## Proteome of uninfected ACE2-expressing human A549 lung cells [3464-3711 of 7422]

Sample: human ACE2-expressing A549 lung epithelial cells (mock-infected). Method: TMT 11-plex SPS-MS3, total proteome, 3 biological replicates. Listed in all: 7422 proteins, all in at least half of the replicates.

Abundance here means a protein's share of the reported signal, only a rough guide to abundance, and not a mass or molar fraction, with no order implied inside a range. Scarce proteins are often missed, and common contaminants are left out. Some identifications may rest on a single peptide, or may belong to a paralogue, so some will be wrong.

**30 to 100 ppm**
Gene,Name
ABI1,Abl interactor 1
ACAA1,"3-ketoacyl-CoA thiolase, peroxisomal"
ACADS,"Short-chain specific acyl-CoA dehydrogenase, mitochondrial"
ACP2,Lysosomal acid phosphatase
ACSS1,"Acetyl-coenzyme A synthetase 2-like, mitochondrial"
AFF3,AF4/FMR2 family member 3
AGPAT5,1-acyl-sn-glycerol-3-phosphate acyltransferase epsilon
AKR1C1,Aldo-keto reductase family 1 member C1
AKT1,RAC-alpha serine/threonine-protein kinase
ANAPC7,Anaphase-promoting complex subunit 7
ANO10,Anoctamin-10
ANO6,Anoctamin-6
AP4E1,AP-4 complex subunit epsilon-1
APAF1,Apoptotic protease-activating factor 1
ARHGEF16,Rho guanine nucleotide exchange factor 16
ARID1B,AT-rich interactive domain-containing protein 1B
ARL8B,ADP-ribosylation factor-like protein 8B
ASCC2,Activating signal cointegrator 1 complex subunit 2
ATL2,Atlastin-2
ATP5ME,"ATP synthase F(0) complex subunit e, mitochondrial"
ATP5PF,"ATP synthase peripheral stalk subunit F6, mitochondrial"
BABAM1,BRISC and BRCA1-A complex member 1
BABAM2,BRISC and BRCA1-A complex member 2
BCL10,B-cell lymphoma/leukemia 10
BORCS5,BLOC-1-related complex subunit 5
BRD3,Bromodomain-containing protein 3
BRD7,Bromodomain-containing protein 7
BUB1B,Mitotic checkpoint serine/threonine-protein kinase BUB1 beta
BUD23,18S rRNA (guanine-N(7))-methyltransferase
BUD31,Protein BUD31 homolog
C11orf68,UPF0696 protein C11orf68
CASP6,Caspase-6
CBLL1,E3 ubiquitin-protein ligase Hakai
CD14,Monocyte differentiation antigen CD14
CD276,CD276 antigen
CD99,CD99 antigen
CDC37L1,Hsp90 co-chaperone Cdc37-like 1
CDK7,Cyclin-dependent kinase 7
CDS2,Phosphatidate cytidylyltransferase 2
CENPI,Centromere protein I
CHID1,Chitinase domain-containing protein 1
CHMP6,Charged multivesicular body protein 6
CKS1B,Cyclin-dependent kinases regulatory subunit 1
CLGN,Calmegin
CNOT11,CCR4-NOT transcription complex subunit 11
CNOT9,CCR4-NOT transcription complex subunit 9
COG1,Conserved oligomeric Golgi complex subunit 1
CPNE8,Copine-8
CTDP1,RNA polymerase II subunit A C-terminal domain phosphatase
CTSV,Cathepsin L2
DAPK3,Death-associated protein kinase 3
DBT,"Lipoamide acyltransferase component of branched-chain alpha-keto acid dehydrogenase complex, mitochondrial"
DCDC2,Doublecortin domain-containing protein 2
DICER1,Endoribonuclease Dicer
DIP2B,Disco-interacting protein 2 homolog B
DNAJC1,DnaJ homolog subfamily C member 1
DNAJC10,DnaJ homolog subfamily C member 10
DPF2,Zinc finger protein ubi-d4
DUSP23,Dual specificity protein phosphatase 23
DYNLT1,Dynein light chain Tctex-type 1
EIF1AD,Probable RNA-binding protein EIF1AD
EVPL,Envoplakin
EXOC3,Exocyst complex component 3
EXOSC6,Exosome complex component MTR3
F11R,Junctional adhesion molecule A
FAT1,Protocadherin Fat 1
FEZ2,Fasciculation and elongation protein zeta-2
FGD6,"FYVE, RhoGEF and PH domain-containing protein 6"
FLYWCH2,FLYWCH family member 2
FNDC3B,Fibronectin type III domain-containing protein 3B
FRG1,Protein FRG1
GATD1,Glutamine amidotransferase-like class 1 domain-containing protein 1
GET3,ATPase GET3
GGA2,ADP-ribosylation factor-binding protein GGA2
GHDC,GH3 domain-containing protein
GNAQ,Guanine nucleotide-binding protein G(q) subunit alpha
GNG5,Guanine nucleotide-binding protein G(I)/G(S)/G(O) subunit gamma-5
GOLPH3L,Golgi phosphoprotein 3-like
GPX2,Glutathione peroxidase 2
GPX8,Probable glutathione peroxidase 8
GTF2B,Transcription initiation factor IIB
GTF2E1,General transcription factor IIE subunit 1
HABP4,Intracellular hyaluronan-binding protein 4
HDDC3,"Guanosine-3',5'-bis(diphosphate) 3'-pyrophosphohydrolase MESH1"
HMG20A,High mobility group protein 20A
HMGN4,High mobility group nucleosome-binding domain-containing protein 4
HPS3,BLOC-2 complex member HPS3
IFIT3,Interferon-induced protein with tetratricopeptide repeats 3
INTS1,Integrator complex subunit 1
IQSEC2,IQ motif and SEC7 domain-containing protein 2
IRF3,Interferon regulatory factor 3
ISY1,Pre-mRNA-splicing factor ISY1 homolog
ITPK1,Inositol-tetrakisphosphate 1-kinase
ITPRIP,"Inositol 1,4,5-trisphosphate receptor-interacting protein"
ITSN1,Intersectin-1
KAT7,Histone acetyltransferase KAT7
KIAA1671,Uncharacterized protein KIAA1671
KIF14,Kinesin-like protein KIF14
KIF3A,Kinesin-like protein KIF3A
KIF3C,Kinesin-like protein KIF3C
KNOP1,Lysine-rich nucleolar protein 1
LAMTOR1,Ragulator complex protein LAMTOR1
LMBRD2,G-protein coupled receptor-associated protein LMBRD2
LPCAT3,Lysophospholipid acyltransferase 5
LYPLAL1,Lysophospholipase-like protein 1
MAGT1,Dolichyl-diphosphooligosaccharide--protein glycosyltransferase subunit MAGT1
MAP4K5,Mitogen-activated protein kinase kinase kinase kinase 5
MAP7D2,MAP7 domain-containing protein 2
MAPK14,Mitogen-activated protein kinase 14
MBP,Myelin basic protein
MED14,Mediator of RNA polymerase II transcription subunit 14
MED15,Mediator of RNA polymerase II transcription subunit 15
MED4,Mediator of RNA polymerase II transcription subunit 4
METTL16,RNA N(6)-adenosine-methyltransferase METTL16
MIF4GD,MIF4G domain-containing protein
MORC2,ATPase MORC2
MOSPD2,Motile sperm domain-containing protein 2
MRPL2,Large ribosomal subunit protein uL2m
MRPL32,Large ribosomal subunit protein bL32m
MRPL4,Large ribosomal subunit protein uL4m
MRPL54,Large ribosomal subunit protein mL54
MRPL57,Large ribosomal subunit protein mL63
MRTFB,Myocardin-related transcription factor B
MSH3,DNA mismatch repair protein Msh3
MTA3,Metastasis-associated protein MTA3
MTMR12,Myotubularin-related protein 12
MXRA7,Matrix-remodeling-associated protein 7
NACA4P,Putative nascent polypeptide-associated complex subunit alpha-like protein
NCALD,Neurocalcin-delta
NCK1,SH2/SH3 adapter protein NCK1
NCOA7,Nuclear receptor coactivator 7
NDRG3,Protein NDRG3
NDUFAF5,"Arginine-hydroxylase NDUFAF5, mitochondrial"
NDUFAF7,"Protein arginine methyltransferase NDUFAF7, mitochondrial"
NDUFB3,NADH dehydrogenase [ubiquinone] 1 beta subcomplex subunit 3
NDUFS5,NADH dehydrogenase [ubiquinone] iron-sulfur protein 5
NELFCD,Negative elongation factor C/D
NEXN,Nexilin
NGDN,Neuroguidin
NOL4L,Nucleolar protein 4-like
NOVA2,RNA-binding protein Nova-2
NUP188,Nucleoporin NUP188
NUP35,Nucleoporin NUP35
OGFOD1,Prolyl 3-hydroxylase OGFOD1
OR1M1,Olfactory receptor 1M1
ORC2,Origin recognition complex subunit 2
OSBPL8,Oxysterol-binding protein-related protein 8
OSTM1,Osteopetrosis-associated transmembrane protein 1
OVCA2,Esterase OVCA2
OXSM,"3-oxoacyl-[acyl-carrier-protein] synthase, mitochondrial"
P3H1,Prolyl 3-hydroxylase 1
PANK4,4'-phosphopantetheine phosphatase
PBRM1,Protein polybromo-1
PCBD2,Pterin-4-alpha-carbinolamine dehydratase 2
PDPR,"Pyruvate dehydrogenase phosphatase regulatory subunit, mitochondrial"
PDRG1,p53 and DNA damage-regulated protein 1
PEF1,Peflin
PELO,Protein pelota homolog
PEX5,Peroxisomal targeting signal 1 receptor
PHF2,Lysine-specific demethylase PHF2
PHKA1,"Phosphorylase b kinase regulatory subunit alpha, skeletal muscle isoform"
PIK3R3,Phosphatidylinositol 3-kinase regulatory subunit gamma
PMM1,Phosphomannomutase 1
POLA2,DNA polymerase alpha subunit B
POLD2,DNA polymerase delta subunit 2
POLD3,DNA polymerase delta subunit 3
PPIL3,Peptidyl-prolyl cis-trans isomerase-like 3
PPT1,Palmitoyl-protein thioesterase 1
PRC1,Protein regulator of cytokinesis 1
PRIM2,DNA primase large subunit
PRKAR1B,cAMP-dependent protein kinase type I-beta regulatory subunit
PRNP,Major prion protein
PRSS23,Serine protease 23
PSMB4,Proteasome subunit beta type-4
PSME4,Proteasome activator complex subunit 4
PSMG3,Proteasome assembly chaperone 3
PTBP2,Polypyrimidine tract-binding protein 2
PTTG1IP,Pituitary tumor-transforming gene 1 protein-interacting protein
RAB11FIP5,Rab11 family-interacting protein 5
RAB27A,Ras-related protein Rab-27A
RAB9A,Ras-related protein Rab-9A
RABL3,Rab-like protein 3
RFTN1,Raftlin
RGS10,Regulator of G-protein signaling 10
RHOT2,Mitochondrial Rho GTPase 2
RICTOR,Rapamycin-insensitive companion of mTOR
RIOX2,Ribosomal oxygenase 2
RNGTT,mRNA-capping enzyme
RPE,Ribulose-phosphate 3-epimerase
RPP30,Ribonuclease P protein subunit p30
RPS19BP1,Active regulator of SIRT1
RPTOR,Regulatory-associated protein of mTOR
RRP9,U3 small nucleolar RNA-interacting protein 2
RTCA,RNA 3'-terminal phosphate cyclase
RTF2,Replication termination factor 2
S100A16,Protein S100-A16
SBNO1,Protein strawberry notch homolog 1
SCYL2,SCY1-like protein 2
SEPHS1,"Selenide, water dikinase 1"
SETD7,Histone-lysine N-methyltransferase SETD7
SGCD,Delta-sarcoglycan
SHOC2,Leucine-rich repeat protein SHOC-2
SLC16A3,Monocarboxylate transporter 4
SLC25A6,ADP/ATP translocase 3
SLC35B2,Adenosine 3'-phospho 5'-phosphosulfate transporter 1
SNAP25,Synaptosomal-associated protein 25
SNRPE,Small nuclear ribonucleoprotein E
SP100,Nuclear autoantigen Sp-100
SP3,Transcription factor Sp3
SPATA20,Spermatogenesis-associated protein 20
SPRYD4,SPRY domain-containing protein 4
SUMO2,Small ubiquitin-related modifier 2
SUPT4H1,Transcription elongation factor SPT4
SURF4,Surfeit locus protein 4
TAB1,TGF-beta-activated kinase 1 and MAP3K7-binding protein 1
TACC3,Transforming acidic coiled-coil-containing protein 3
TAF9,Transcription initiation factor TFIID subunit 9
TANC2,Protein TANC2
TCP11L1,T-complex protein 11-like protein 1
TGFBR2,TGF-beta receptor type-2
THG1L,Probable tRNA(His) guanylyltransferase
THOC6,THO complex subunit 6
TMA16,Translation machinery-associated protein 16
TMED1,Transmembrane emp24 domain-containing protein 1
TMX4,Thioredoxin-related transmembrane protein 4
TOX4,TOX high mobility group box family member 4
TRIM21,E3 ubiquitin-protein ligase TRIM21
TSPAN31,Tetraspanin-31
UBE2T,Ubiquitin-conjugating enzyme E2 T
UBQLN4,Ubiquilin-4
UBR2,E3 ubiquitin-protein ligase UBR2
UPP1,Uridine phosphorylase 1
UQCRH,"Cytochrome b-c1 complex subunit 6, mitochondrial"
UTP18,U3 small nucleolar RNA-associated protein 18 homolog
UTP4,U3 small nucleolar RNA-associated protein 4 homolog
VAMP7,Vesicle-associated membrane protein 7
VEZF1,Vascular endothelial zinc finger 1
VPS25,Vacuolar protein-sorting-associated protein 25
VPS28,Vacuolar protein sorting-associated protein 28 homolog
VPS51,Vacuolar protein sorting-associated protein 51 homolog
WDR4,tRNA (guanine-N(7)-)-methyltransferase non-catalytic subunit WDR4
WDR6,tRNA (34-2'-O)-methyltransferase regulator WDR6
XIRP1,Xin actin-binding repeat-containing protein 1
XPC,DNA repair protein complementing XP-C cells
ZC3H11A,Zinc finger CCCH domain-containing protein 11A
ZFPL1,Zinc finger protein-like 1
ZNF346,Zinc finger protein 346
ZNF706,Zinc finger protein 706